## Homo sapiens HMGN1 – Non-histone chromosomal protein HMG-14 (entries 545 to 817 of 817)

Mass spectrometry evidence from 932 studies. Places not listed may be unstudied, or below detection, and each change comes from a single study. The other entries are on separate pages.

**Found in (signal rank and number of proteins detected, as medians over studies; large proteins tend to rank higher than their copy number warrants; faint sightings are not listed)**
aortic endothelial cells; #3700 of 6100 (2 studies, 2000 to 5300)
kidney tubulointerstitium; #3900 of 6800 (1 study)
RC-K8 cells; #4200 of 7800 (1 study)
AGS cells; #3500 of 5300 (3 studies, 2600 to 3600)
adrenal gland; #3900 of 6300 (1 study)
blood outgrowth endothelial cells; #4500 of 8300 (1 study)
kidney endothelial cells; #4500 of 8500 (1 study)
TT cells; #4400 of 8100 (1 study)
cardiac endothelial cells; #4500 of 8400 (1 study)
liver endothelial cells; #4500 of 8400 (1 study)
brain endothelial cells; #4600 of 8500 (1 study)
HFF-1 cells (Homo sapiens with Human betaherpesvirus 5); #3500 of 5100 (1 study)
SW1463 cells; #4800 of 8600 (1 study)
lung endothelial cells; #4900 of 8500 (1 study)
placenta barrier model; #4500 of 7000 (1 study)
SaOS-2 cells; #4500 of 7000 (1 study)
SU.86.86 cells; #4800 of 7900 (1 study)
osteoblasts; #4700 of 7100 (1 study)
OCI-Ly1 cells; #5100 of 7900 (1 study)
osteosarcoma cells; #4900 of 7100 (1 study)
1321N1 cells; #7200 of 11000 (1 study)

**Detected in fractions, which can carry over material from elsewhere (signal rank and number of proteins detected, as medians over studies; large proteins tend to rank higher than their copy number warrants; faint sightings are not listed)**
HL-60 cells, nucleus; #14 of 1900 (1 study)
SU-DHL-5 cells, chromatin; #34 of 3400 (1 study)
H9 embryonic stem cells, acid extractome; #7 of 110 (1 study)
colorectal cancer cell lines, culture medium; #83 of 4100 (1 study)
RPE1 cells, DNA-protein cross-links; #68 of 2200 (1 study)
UL3 cells, acid-soluble proteins; #28 of 340 (1 study)
MDA-MB-231 cells, nucleus; #120 of 4600 (1 study)
MDA-MB-231 cells, perchloric acid-soluble fraction; #49 of 540 (1 study)
HEK293 cells, nucleoplasm; #200 of 3700 (2 studies, 140 to 260)
SW480 cells, culture medium; #280 of 5100 (1 study)
neuroblastoma tumoroids, culture medium; #150 of 1200 (1 study)
A549 cells, culture medium; #160 of 1400 (1 study)
U2OS cells, chromatin; #290 of 4400 (2 studies, 240 to 330)
neutrophils, neutrophil extracellular traps; #110 of 640 (1 study)
spinal microtissues, culture medium; #130 of 830 (1 study)
iPSC-derived cardiac fibroblast matrix, decellularized extracellular matrix; #330 of 5700 (1 study)
HEK293T cells, SDS-insoluble fraction; #75 of 280 (1 study)
wound fluid, peptide fraction (<30 kDa filtrate); #130 of 840 (1 study)
3D bone model, culture medium; #230 of 2300 (1 study)
lung cancer cell lines, culture medium; #330 of 4100 (1 study)
pancreatic cancer cell lines, culture medium; #330 of 4100 (1 study)
Huh7 cells, culture medium; #200 of 1400 (1 study)
cancer-associated fibroblasts, culture medium; #350 of 4100 (1 study)
breast, extracellular matrix; #140 of 540 (1 study)
HEK293 cells, Sarkosyl-soluble fraction; #340 of 3300 (1 study)
T47D cells, mitochondria; #310 of 2100 (1 study)
Expi293F cells, extracellular vesicles; #380 of 2900 (1 study)
HAP1 cells, nucleus; #360 of 2400 (1 study)
HEK293 cells, nucleus; #270 of 1200 (1 study)
HEK293 cells, culture medium; #400 of 2500 (1 study)
HEK293F cells, nucleus; #590 of 5100 (1 study)
HCT116 cells, mitochondria; #290 of 1000 (1 study)
U2OS cells, nucleus; #380 of 1600 (1 study)
RKO cells, culture medium; #460 of 2200 (1 study)
KBM-7 cells, chromatin; #570 of 3200 (1 study)
16HBE14o- cells, microvesicles; #620 of 3800 (1 study)
MIA PaCa-2 cells, culture medium; #520 of 2600 (1 study)
THP-1 cells, culture medium; #450 of 2000 (1 study)
A549 cells, nucleus; #410 of 1500 (1 study)
ASC52telo cells, extracellular vesicles; #650 of 3700 (1 study)
HCT116 cells, nucleus; #600 of 3100 (2 studies, 240 to 960)
brain microvascular endothelial cells, culture medium; #480 of 1700 (1 study)
MCF-7 cells, extracellular vesicles; #560 of 2100 (1 study)
neuroblastoma xenograft, plasma membrane; #820 of 4500 (1 study)
retina, RIPA buffer extract; #900 of 4600 (1 study)
pancreatic ductal adenocarcinoma cells, secretome; #760 of 3100 (1 study)
Huh7 cells, nucleus; #890 of 4200 (1 study)
KM12L4a cells, culture medium; #770 of 2700 (1 study)
HEK293F cells, microsomes; #880 of 3500 (1 study)
MDA-MB-231 cells, cytosol; #1000 of 4200 (1 study)
foreskin fibroblasts, nucleus; #1200 of 4500 (1 study)
engineered vascular tissue, soluble extract; #2200 of 8100 (1 study)

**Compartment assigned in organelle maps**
chromatin; U2OS cells, THP-1 cells, CFBE41o- cells, A549 cells
nucleus; NCI-H2009 cells, HEK293 cells, SGBS preadipocytes, iNeurons
nucleus, including speckles; HCC827 cells, NCI-H322 cells, U251 cells

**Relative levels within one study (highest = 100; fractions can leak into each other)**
haematopoietic and lymphoid cancer cell lines 100, prostate cancer cell lines 67, breast cancer cell lines 59, bone cancer cell lines 57, down to biliary tract cancer cell lines 20
MCF7 cells 100, HCC1954 cells 79, HCC1187 cells 77, LCC2 cells 68, down to SK-BR-3 cells 46
MCF7 cells 100, CAL-51 cells 54, MDA-MB-157 cells 53, HCC1143 cells 51, down to HCC38 cells 27
RKO cells 100, HT-29 cells 24, induced pluripotent stem cells 21
embryoid bodies 100, embryonic stem cells 68, foreskin fibroblasts 50
embryoid bodies 100, embryonic stem cells 67, foreskin fibroblasts 46
SET-2 cells 100, Mono-Mac-6 cells 61, U-937 cells 42, PLB-985 cells 38, down to RS4;11 cells 7
MHH-CALL-2 cells 100, NALM-16 cells 97, COG-LL-355h cells 76, COG-LL-332h cells 71, down to 697 cells 36
stromal vascular fraction 100, white adipose tissue 44, adipocytes 13
HEK293T cells 100, HCT116 cells 94, RPE1 cells 68, U2OS cells 35
PH5CH hepatocytes 100, Huh7 cells 95, Hep3B cells 69, HLF cells 64, down to HuH-1 cells 16
MCF7 cells 100, K562 cells 40, A431 cells 26, Jurkat cells 25, down to SK-MEL-2 cells 13
colorectal cancer cell lines culture medium 100, pancreatic cancer cell lines culture medium 36, lung cancer cell lines culture medium 36, cancer-associated fibroblasts culture medium 31
Panc 10.05 cells 100, PANC-1 cells 91, MIA PaCa-2 cells 87, AsPC-1 cells 84, down to SW1990 cells 21
PH5CH-LTm cells 100, PH5CH cells 99, PH5CM-LTb1 cells 95, Huh7 cells 95, down to HuH-1 cells 16
fractions of neural stem cells: nucleus 100, whole 7, cytosol 4
MOLM-16 cells 100, NOMO-1 cells 54, K562 cells 43

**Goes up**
thalidomide-degrader-resistant vs parental — human A1847 ovarian cancer cells — 1.5-fold (n=4)
vemurafenib (24 h) vs untreated — human A375 melanoma cells — 1.6-fold (n=3)
SARS-CoV-2 infection vs mock — primary human brain astrocytes cultured from healthy cortical tissue — 1.4-fold (n=3)
RS-35d (20 µM, 24 h) vs DMSO vehicle — human BxPC-3 pancreatic ductal adenocarcinoma cells — 5.5-fold (n=3)
embryoid body differentiation vs undifferentiated stem cells — embryoid bodies differentiated from human H9 embryonic stem cells vs human H9 embryonic stem cells — 1.4-fold (n=3)
embryoid body differentiation vs undifferentiated stem cells — embryoid bodies differentiated from human HS980 embryonic stem cells vs human HS980 embryonic stem cells — 1.5-fold (n=3)
HSV-1 infection 36 h vs 0 h — human gingival fibroblasts cultured in vitro — 1.7-fold (n=3)
5 µM FRB44 vs untreated — patient-derived GNS166 glioma stem cells cultured as adherent neural stem cell cultures — 2.8-fold (n=4)
5 µM FRB56 vs untreated — patient-derived GNS166 glioma stem cells cultured as adherent neural stem cell cultures — 2.8-fold (n=4)
YRDC knockdown vs control knockdown, both in high threonine medium — human GSC456 glioblastoma stem cells — 1.9-fold (n=4)
CSC-enriched spheroids in serum-free 3D culture vs adherent parental cells in serum-containing medium — human HCT116 colorectal cancer cells — 2-fold (n=3)
AAV5 triple transfection (72 h) vs mock transfection — human FreeStyle 293-F (HEK293) suspension cells — 3.6-fold (n=3)
MRPS27 knockout vs wild type — human HEK293 cells — 2.9-fold (n=4)
cPDS vs untreated — human HEK293T cells — 1.7-fold (n=5)
Torin2 (24 h) vs DMSO — human HMC3 microglial cells — 1.7-fold (n=3)
day 7 vs day 0 of differentiation — human imBMEP-A immortalized bone marrow erythroid progenitor cells — 2.5-fold (n=8)
induced hepatocytes vs iPSCs, both control — induced hepatocytes differentiated from human iPSCs in culture vs human induced pluripotent stem cells — 3.5-fold (n=5)
Ngn2-induced neurons (18 days) vs hiPSCs — human hiPSC-derived Ngn2-induced neurons vs human hiPSCs — 5.9-fold (n=2)
Torin vs untreated, in quintuple ER-phagy receptor knockout — day-12 induced neurons derived from human H9 embryonic stem cells — 1.3-fold (n=3)
aneurysm tissue without thrombus vs control aorta — infrarenal abdominal aorta tissue from human adults — 7.9-fold (n=5)
day 7 of differentiation vs day 0 iPSCs — human Ff-I01 iPSCs differentiated into hepatocyte-like cells in 2D culture — 2.2-fold (n=3)
day 9 of differentiation vs day 0 iPSCs — human Ff-I01 iPSCs differentiated into hepatocyte-like cells in 2D culture — 2-fold (n=3)
day 11 of differentiation vs day 0 iPSCs — human Ff-I01 iPSCs differentiated into hepatocyte-like cells in 2D culture — 2.3-fold (n=3)
day 13 of differentiation vs day 0 iPSCs — human Ff-I01 iPSCs differentiated into hepatocyte-like cells in 2D culture — 1.8-fold (n=3)
day 17 of differentiation vs day 0 iPSCs — human Ff-I01 iPSCs differentiated into hepatocyte-like cells in 2D culture — 1.5-fold (n=2)
PMA vs untreated, in SNORD91A-inactivated cells — human K562 cells with SNORD91A gene inactivated — 1.9-fold (n=4)
co-culture with neural progenitor cells vs spheroids alone — human MCF-7 breast cancer cells FACS-sorted from 3D spheroids — 2.3-fold (n=4)
long-term estrogen-deprived (LTED) vs parental, both serum-starved and unstimulated — human MCF7 breast cancer cells — 1.8-fold (n=3)
long-term estrogen-deprived (LTED) cells in their own estrogen-free medium vs parental cells in normal medium — human MCF7 breast cancer cells — 2-fold (n=3)
actinomycin D (18 h) vs untreated — human MDA-MB-231 breast cancer cells — 1.6-fold (n=5)
wild-type COX4I1 cDNA vs empty vector — mitochondria isolated from COX4I1-knockout human MOLM-13 leukemia cells — 1.5-fold (n=3)
5 uM brequinar (24 h) vs DMSO — human PaTu-8988T pancreatic cancer cells — 2.2-fold (n=3)
doxycycline-induced EWSR1-FLI1 knockdown vs untreated — human RD-ES Ewing sarcoma cells with doxycycline-inducible EWSR1-FLI1 shRNA — 1.6-fold (n=3)
differentiated vs undifferentiated, wild type — human SH-SY5Y neuroblastoma cells — 1.5-fold (n=3)
4 days vs 0 min of differentiation — human pluripotent stem cells differentiating into cerebral organoids — 1.4-fold (n=4)
FB23-2 (8 µM, 24 h) vs DMSO — patient-derived SU-DIPGXIII diffuse midline glioma cells — 2.1-fold (n=3)
Semliki Forest virus infection vs mock — human THP-1 cells — 2.5-fold (n=4)
DON plus prostratin vs untreated — human U1 promonocytic cells latently infected with HIV-1 — 1.5-fold (n=3)
fibroid vs myometrium — uterine fibroid tissue from women undergoing surgery vs uterine myometrium tissue from women undergoing surgery for uterine fibroids — 1.7-fold (n=39)
miR-141 overexpression vs scrambled control — human WPMY-1 prostate stromal cells — 1.9-fold (n=3)

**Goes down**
22Rv1 prostate cancer cells vs benign RWPE-1 cells, both in MEM — human 22Rv1 prostate cancer cells vs human RWPE-1 benign prostate epithelial cells — 2-fold (n=3)
auranofin vs untreated control — human A375 melanoma cells — 1.6-fold (n=3)
Alzheimer's disease vs age-matched controls — angular gyrus of human brain, sarkosyl-insoluble fraction — 4.7-fold (n=44)
ulcerative colitis affected area vs control — ascending colon biopsies from pediatric patients — 1.8-fold (n=30)
EBV infection (2 days) vs uninfected — primary B cells isolated from human peripheral blood and cultured — 1.6-fold (n=3)
EBV infection (4 days) vs uninfected — primary B cells isolated from human peripheral blood and cultured — 4-fold (n=3)
EBV infection (7 days) vs uninfected — primary B cells isolated from human peripheral blood and cultured — 4.4-fold (n=3)
EBV infection (14 days) vs uninfected — primary B cells isolated from human peripheral blood and cultured — 4.5-fold (n=3)
EBV infection (28 days) vs uninfected — primary B cells isolated from human peripheral blood and cultured — 4.3-fold (n=3)
3D bioreactor vs 2D plate culture, exomeres — conditioned medium of human DiFi colorectal cancer cells — quantified only in Exomere 2D (n=3)
doxycycline-induced EWSR1-FLI1 knockdown vs untreated — human EW-7 Ewing sarcoma cells with doxycycline-inducible EWSR1-FLI1 shRNA — 1.6-fold (n=3)
naive (passage 12 of conversion) vs primed hESCs — acid-extracted nuclear proteins from human H9 embryonic stem cells — 1.9-fold (n=4)
passage 9 of conversion vs primed hESCs — acid-extracted nuclear proteins from human H9 embryonic stem cells — 1.6-fold (n=4)
IFNα2a vs untreated, in USP18 knockout — human HAP1 cells — 1.6-fold (n=3)
BRG1 knockout after 8 months vs early time point — human HCT116 colorectal cancer cells — 1.4-fold (n=2)
MG132 vs DMSO in complete medium — human HEK293T cells — 2.3-fold (n=4)
MG132 vs DMSO in cysteine-free medium — human HEK293T cells — 2.1-fold (n=4)
LYSET knockout vs wild type — lysosomes purified from human HEK293T cells — 1.8-fold (n=3)
MARCHF6 knockout vs non-targeting control — human HEK293T cells — 1.4-fold (n=3)
PHD2 and GSTP1 double knockout vs control — human HT29 colorectal cancer cells — 3.1-fold (n=3)
SARS-CoV infection (48 h) vs mock — human Huh7 hepatoma cells — 1.4-fold (n=3)
replicative senescent vs proliferative, both ATP-supplemented — NP-40-soluble fraction of human IMR90 lung fibroblasts — 1.8-fold (n=4)
replicative senescent vs proliferative — total lysate of human IMR90 lung fibroblasts — 1.5-fold (n=4)
day 7 of neuronal induction vs undifferentiated iPSCs — human iPSC-derived cells carrying doxycycline-inducible NGN2, cultured feeder-free — 2.7-fold (n=3)
live pathobiont cocktail (24 h) vs no treatment — preterm infant-derived intestinal epithelial organoid monolayers — 1.5-fold (n=3)
iPSC-derived endothelial cells (day 21) vs undifferentiated iPSCs — human iPSC-derived endothelial cells vs human induced pluripotent stem cells — 3-fold (n=3)
differentiation day 3 (72 h) vs proliferating myoblasts (day -1) — immortalized human KM155C25 skeletal muscle satellite cells — 2.1-fold (n=3)
differentiation day 4 (96 h) vs proliferating myoblasts (day -1) — immortalized human KM155C25 skeletal muscle satellite cells — 2.8-fold (n=3)
fibrotic uninvolved airways vs non-fibrotic control airways — airway cells laser-microdissected from human lung tissue sections — quantified only in Non-fibrotic (n=6)
fibrotic honeycomb airways vs non-fibrotic control airways — airway cells laser-microdissected from human lung tissue sections — quantified only in Non-fibrotic (n=6)
M1 macrophages vs monocytes — monocyte-derived myeloid cells from healthy human blood donors vs monocytes from healthy human blood donors — 1.8-fold (n=3)
NEDD4 siRNA knockdown vs control siRNA — human MDA-MB-231 breast cancer cells — 1.8-fold (n=3)
palbociclib (7 days) vs DMSO, in serum-containing medium — human MDA-MB-231 breast cancer cells — 1.5-fold (n=2)
palbociclib (7 days) vs DMSO, serum-free medium for the last 24 h — human MDA-MB-231 breast cancer cells — 1.4-fold (n=3)
interferon gamma (M1 polarisation) vs M-CSF-only control — surface proteins of human monocyte-derived macrophages differentiated in culture from CD14+ blood monocytes — 2.3-fold (n=2)
IGF1 supplementation vs none, day 5 of differentiation — primary human myotubes differentiated in culture from skeletal muscle myoblasts in serum-free medium — 1.6-fold (n=4)
IGF1 supplementation vs none, day 7 of differentiation — primary human myotubes differentiated in culture from skeletal muscle myoblasts in serum-free medium — 1.6-fold (n=4)
IGF1 supplementation vs none, day 8 of differentiation — primary human myotubes differentiated in culture from skeletal muscle myoblasts in serum-free medium — 1.6-fold (n=4)
day 10 vs day 1 of differentiation, without IGF1 — primary human myotubes differentiated in culture from skeletal muscle myoblasts in serum-free medium — 1.8-fold (n=4)
day 10 vs day 1 of differentiation, with IGF1 — primary human myotubes differentiated in culture from skeletal muscle myoblasts in serum-free medium — 2.3-fold (n=4)
ONECUT2 induction with doxycycline vs uninduced — human NCI-H510 small cell lung cancer cells with doxycycline-inducible ONECUT2 — 1.8-fold (n=4)
ALAS1 sgRNA vs scrambled sgRNA, 4 days after doxycycline — human OCI-AML3 acute myeloid leukemia cells with doxycycline-induced sgRNA expression — 1.9-fold (n=4)
radioresistant OE33R vs parental radiosensitive OE33P — human OE33 oesophageal adenocarcinoma cells — 1.6-fold (n=4)
5 uM brequinar (7 days) vs DMSO — human PaTu-8902 pancreatic cancer cells — 1.4-fold (n=3)
hypoxia (1% O2, 24 h) vs normoxia (20% O2, 24 h) — primary proximal tubular epithelial cells cultured from human kidney — 1.8-fold (n=3)
STAU1 knockdown vs control — human RD embryonal rhabdomyosarcoma cells — 1.6-fold (n=3)
day 18 vs day 0 of neuronal induction, 3D culture — human ReNcell neural stem cells differentiated into neurons — 2.5-fold (n=2)
10 µM TBBPS vs DMSO (4 days) — in vitro differentiated human SGBS adipocytes — 1.8-fold (n=4)
10 µM TCBPS vs DMSO (4 days) — in vitro differentiated human SGBS adipocytes — 1.9-fold (n=4)
10 µM TBBPS vs DMSO (8 days) — in vitro differentiated human SGBS adipocytes — 1.5-fold (n=4)
10 µM TCBPS vs DMSO (8 days) — in vitro differentiated human SGBS adipocytes — 1.6-fold (n=4)
7 days after wounding vs 1 day after wounding — full-thickness skin biopsies from leg wounds of healthy older adults — 1.3-fold (n=14)
PIK3R2 siRNA vs nonspecific siRNA — human SKOV3 ovarian cancer cells — 1.7-fold (n=3)
day 60 vs day 40 — intact dorsal forebrain-enriched telencephalic organoids grown from human H9 embryonic stem cells — 1.3-fold (n=3)
day 90 vs day 60 — intact dorsal forebrain-enriched telencephalic organoids grown from human H9 embryonic stem cells — 1.4-fold (n=3)
LPS (100 ng/ml, 24 h) vs untreated — human THP-1 monocytic cells — 3.5-fold (n=3)
PMA (24 h) vs untreated, in CAPN2 knockout cells — human CAPN2-knockout THP-1 cells — 1.6-fold (n=4)
TNF plus cycloheximide (4 h) vs before treatment — culture supernatant of human THP-1 cells — 1.5-fold (n=4)
type B3 thymoma vs type A thymoma — human thymus tissue — 8.2-fold (n=5)
CPSF6 knockdown vs non-silencing control, both at 39 °C — human U-2 OS osteosarcoma cells — 1.5-fold (n=4)
severe obesity vs non-obese controls — visceral abdominal adipose tissue of adults — 1.7-fold (n=16)
etoposide-resistant WERI-ETOR vs parental WERI-RB1 — human WERI-RB1 retinoblastoma cells — 1.6-fold (n=5)
aging vs control — human WI-38 fibroblast cells — 2.1-fold

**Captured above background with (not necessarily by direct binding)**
1 µM EdU vs no EdU — EdU-labelled chromatin pull-downs from human cultured cells — quantified only in 1 µM EdU (n=3)
50 µM EdU vs no EdU — EdU-labelled chromatin pull-downs from human cultured cells — quantified only in 50 µM EdU (n=3)
10 µM EdU vs no EdU — EdU-labelled chromatin pull-downs from human cultured cells — quantified only in 10 µM EdU (n=3)
N-terminal BirA-PAX3-FOXO1 proximity labelling vs BirA alone — streptavidin pull-downs of biotinylated proteins from human HEK293T cells — 3.2-fold (n=4)
C-terminal BirA-PAX3-FOXO1 proximity labelling vs BirA alone — streptavidin pull-downs of biotinylated proteins from human HEK293T cells — 3-fold (n=4)
poly(I:C) vs poly(C) — nucleic acid affinity pull-downs from lysates of human THP-1 cells — quantified only in poly(I:C) (n=4)

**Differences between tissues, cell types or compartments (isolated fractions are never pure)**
primary adipocytes vs stromal vascular fraction — Homo sapiens — 7.2-fold lower (n=7)
CAF secretome vs colorectal cancer cell secretome — Homo sapiens culture medium — 2.1-fold lower (n=9)
nucleus vs cytosol, resting cells — Homo sapiens CD4+ T cells — 22-fold higher (n=3)
CD8+ T cells vs B cells — Homo sapiens — 1.6-fold lower (n=4)
nucleus vs cytoplasm in mock-infected cells — Homo sapiens cultured cells — 44-fold higher (n=4)
cultured fibroblasts vs cultured keratinocytes — Homo sapiens — 6.5-fold lower (n=5)
foreskin fibroblasts vs H9 embryonic stem cells — Homo sapiens — 1.3-fold lower (n=3)
foreskin fibroblasts vs HS980 embryonic stem cells — Homo sapiens — 1.5-fold lower (n=3)
nuclear vs cytoplasmic fraction, mock-infected — Homo sapiens foreskin fibroblasts — 4.1-fold higher (n=3)
nuclear fraction vs cytoplasmic fraction — Homo sapiens HEK293F cells — 10-fold higher (n=4)
microsomes vs cell lysate — human HEK293T cells expressing cleavable epitope-tagged SEC61b — 2.6-fold lower (n=3)
HepG2 cells vs PH5CH hepatocytes — Homo sapiens — 3-fold lower (n=3)
CD44-negative GLAST-negative oligodendrocyte-like cells vs CD44-positive GLAST-positive astrocyte-like cells — sorted cells of the IDH1-mutant astrocytoma-derived line LGG275 after growth factor withdrawal — 1.7-fold higher (n=3)
nucleus vs whole cell input — human neural stem cells — 13-fold higher (n=4)
nucleus vs cytosol — human neural stem cells — 24-fold higher (n=4)
PC3 vs 22RV1 cells, both vehicle controls in full medium — Homo sapiens — 2-fold lower (n=2)
RKO cells vs iPSCs — Homo sapiens — 4.8-fold higher (n=3)
whole adipose tissue vs stromal vascular fraction — Homo sapiens — 2-fold lower (n=7)

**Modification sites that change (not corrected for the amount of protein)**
K27 acetylation (P05114): MS-275 (3 µM, 6 h) vs untreated — human HAP1 cells — 1.3-fold lower (n=3)
K27 acetylation (P05114): HDAC3 knockout with catalytically inactive HDAC3 vs wild type — human HAP1 cells — 1.7-fold higher (n=3)
K95 acetylation (P05114): KANSL2 knockout vs wild type — human JJN3 multiple myeloma cells — 1.5-fold lower (n=4)
S21 and/or S25 phosphorylation (P05114): carboplatin vs untreated, control siRNA — human 59M ovarian cancer cells — 2.7-fold higher (n=4)
S21 and/or S25 phosphorylation (P05114): 10% serum (10 min) vs untreated — human HaCaT cells — 2.8-fold lower (n=4)
S25 phosphorylation (P05114): 30 min anti-IgM stimulation vs unstimulated, both with DMSO solvent — human BL-2 Burkitt lymphoma cells — 1.6-fold higher (n=2)
S45 phosphorylation (P05114): vvDD-IL2 vaccinia virus infection vs mock — human PANC-1 pancreatic carcinoma cells — 1.9-fold higher (n=4)
S7 phosphorylation (P05114): 30 min anti-IgM stimulation vs unstimulated, both with DMSO solvent — human BL-2 Burkitt lymphoma cells — 3-fold higher (n=2)
S7 phosphorylation (P05114): 10% serum (10 min) vs untreated — human cardiac myocytes (HCM) in culture — 5.7-fold higher (n=4)
S7 phosphorylation (P05114): VEGFA (15 min) vs untreated — human coronary artery endothelial cells in culture — quantified only in VEGFA 15 min (n=4)
S7 phosphorylation (P05114): MRTX1257 (24 h) vs DMSO — human NCI-H358 lung cancer cells — 2-fold lower (n=4)
S7 phosphorylation (P05114): activation for 15 min vs unstimulated — human Jurkat T cells — 7.7-fold higher (n=3)
S7 phosphorylation (P05114): activation for 6 h vs unstimulated — human Jurkat T cells — 4.6-fold higher (n=3)
S7 phosphorylation (P05114): activation for 18 h vs unstimulated — human Jurkat T cells — 2.8-fold higher (n=3)
S7 phosphorylation (P05114): FGF4 (1 h) vs untreated — human MCF-7 breast cancer cells — 3.5-fold higher (n=3)
S7 phosphorylation (P05114): vvDD-IL2 vaccinia virus infection vs mock — human PANC-1 pancreatic carcinoma cells — 2.6-fold higher (n=4)
S7 phosphorylation (P05114): USP7 inhibitor (2 h) vs untreated — human retinal pigment epithelial cells — 1.8-fold higher (n=3)
S7 phosphorylation (P05114): okadaic acid vs untreated — human retinal pigment epithelial cells — 6.4-fold higher (n=3)
S7 phosphorylation (P05114): 2 µM rosiglitazone vs solvent control — differentiated human SGBS adipocytes at day 12 — 2.9-fold lower (n=4)
S7 phosphorylation (P05114): SCF (8 min) vs untreated — human skin-derived mast cells cultured from skin — 9.2-fold higher (n=3)
S7 phosphorylation (P05114): SCF (30 min) vs untreated — human skin-derived mast cells cultured from skin — 12-fold higher (n=3)
S7 phosphorylation (P05114): SCF (8 min) vs untreated — human skin-derived mast cells cultured from foreskin tissue — 9.2-fold higher (n=3)
S7 phosphorylation (P05114): SCF (30 min) vs untreated — human skin-derived mast cells cultured from foreskin tissue — 12-fold higher (n=3)
S7 phosphorylation (P05114): LB-100 (4 µM, 12 h) vs untreated — human SW-480 colorectal adenocarcinoma cells — 11-fold higher (n=4)
S7 phosphorylation (P05114): soluble Siglec-9 glycopolypeptide vs vehicle, both with LPS for 5 min — CMAS knockout THP-1 macrophages stimulated with LPS — 1.5-fold higher (n=3)
S7 phosphorylation (P05114): lipid-tethered Siglec-9 glycopolypeptide vs vehicle, both with LPS for 5 min — CMAS knockout THP-1 macrophages stimulated with LPS — 7-fold higher (n=3)
S8 phosphorylation (P05114): long-term estrogen-deprived (LTED) vs parental, both serum-starved and unstimulated — human MCF7 breast cancer cells — 3.6-fold higher (n=3)
S8 phosphorylation (P05114): cisplatin for 24 h vs untreated, V5 control cells — human OVCAR5 ovarian cancer cells — 2.6-fold lower (n=4)
S8 phosphorylation (P05114): vvDD-IL2 vaccinia virus infection vs mock — human PANC-1 pancreatic carcinoma cells — 1.8-fold higher (n=4)
S8 phosphorylation (P05114): SCF (8 min) vs untreated — human skin-derived mast cells cultured from skin — quantified only in SCF 8 min (n=3)
S8 phosphorylation (P05114): SCF (30 min) vs untreated — human skin-derived mast cells cultured from skin — quantified only in SCF 30 min (n=3)
S8 phosphorylation (P05114): SCF (8 min) vs untreated — human skin-derived mast cells cultured from foreskin tissue — quantified only in SCF 8 min (n=3)
S8 phosphorylation (P05114): SCF (30 min) vs untreated — human skin-derived mast cells cultured from foreskin tissue — quantified only in SCF 30 min (n=3)
S8 phosphorylation (P05114): LB-100 (4 µM, 12 h) vs untreated — human SW-480 colorectal adenocarcinoma cells — 17-fold higher (n=4)
S86 phosphorylation (P05114): MRTX1257 (24 h) vs DMSO — human MIA PaCa-2 pancreatic cancer cells — 1.8-fold higher (n=4)
S86 phosphorylation (P05114): cisplatin for 24 h vs untreated, V5 control cells — human OVCAR5 ovarian cancer cells — 4.2-fold higher (n=4)
S86 phosphorylation (P05114): cisplatin for 24 h vs untreated, V5-CT45 cells — human OVCAR5 ovarian cancer cells — 2.6-fold higher (n=4)
S86 phosphorylation (P05114): vvDD-IL2 vaccinia virus infection vs mock — human PANC-1 pancreatic carcinoma cells — 1.4-fold higher (n=4)
S86 phosphorylation (P05114): differentiated adipocytes (solvent) vs preadipocytes — differentiated human SGBS adipocytes at day 12 vs human SGBS preadipocytes — 7.9-fold lower (n=4)
S86 phosphorylation (P05114): 4 days vs 0 min of differentiation — human pluripotent stem cells differentiating into cerebral organoids — 1.7-fold higher (n=4)
S86 phosphorylation (P05114): 8 days vs 0 min of differentiation — human pluripotent stem cells differentiating into cerebral organoids — 1.9-fold higher (n=4)
S86 phosphorylation (P05114): LB-100 (4 µM, 12 h) vs untreated — human SW-480 colorectal adenocarcinoma cells — 1.8-fold lower (n=4)
S86 phosphorylation (P05114): MRTX1257 (24 h) vs DMSO — human SW837 colorectal cancer cells — 1.3-fold higher (n=4)
S86 phosphorylation (P05114): MRTX1257 (72 h) vs DMSO — human SW837 colorectal cancer cells — 1.6-fold higher (n=4)
S86 phosphorylation (P05114): 10 µM ALGERNON (72 h) vs untreated — human U251 glioblastoma cells — 1.8-fold lower (n=4)
S89 phosphorylation (P05114): CT45 siRNA vs control siRNA, untreated — human 59M ovarian cancer cells — 1.6-fold lower (n=4)
S89 phosphorylation (P05114): CT45 siRNA vs control siRNA, carboplatin — human 59M ovarian cancer cells — 1.8-fold lower (n=4)
S89 phosphorylation (P05114): SARS-CoV-2 infection (24 h) vs mock — human A549-ACE2 cells — 1.6-fold higher (n=3)
S89 phosphorylation (P05114): MRTX1257 (24 h) vs DMSO — human MIA PaCa-2 pancreatic cancer cells — 1.3-fold higher (n=4)
S89 phosphorylation (P05114): okadaic acid vs untreated — human retinal pigment epithelial cells — 1.4-fold lower (n=3)
S89 phosphorylation (P05114): differentiated adipocytes (solvent) vs preadipocytes — differentiated human SGBS adipocytes at day 12 vs human SGBS preadipocytes — 19-fold lower (n=4)
S99 phosphorylation (P05114): DYRK1B-SFB overexpression (doxycycline, 36 h) vs DYRK1B control line — human RPE1 epithelial cells — 1.7-fold lower (n=2)
S99 phosphorylation (P05114): differentiated adipocytes (solvent) vs preadipocytes — differentiated human SGBS adipocytes at day 12 vs human SGBS preadipocytes — 5.2-fold lower (n=4)